Title: Equus caballus Nuclear pore complex protein Nup93 (NUP93)

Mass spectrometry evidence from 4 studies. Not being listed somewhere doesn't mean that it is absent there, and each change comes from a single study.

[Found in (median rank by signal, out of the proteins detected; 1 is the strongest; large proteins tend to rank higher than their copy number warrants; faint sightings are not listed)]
deep digital flexor tendon [no. 1200 of 3900 (1 study)]
myofibroblasts [no. 1100 of 3200 (1 study)]
superficial digital flexor tendon [no. 1400 of 4600 (1 study)]
common digital extensor tendon [no. 1300 of 3800 (1 study)]
articular cartilage [no. 1900 of 3000 (1 study)]
right ventricle [no. 2500 of 4600 (1 study)]
right atrium [no. 2600 of 4800 (1 study)]
left ventricle [no. 2600 of 4500 (1 study)]
left atrium [no. 2700 of 4500 (1 study)]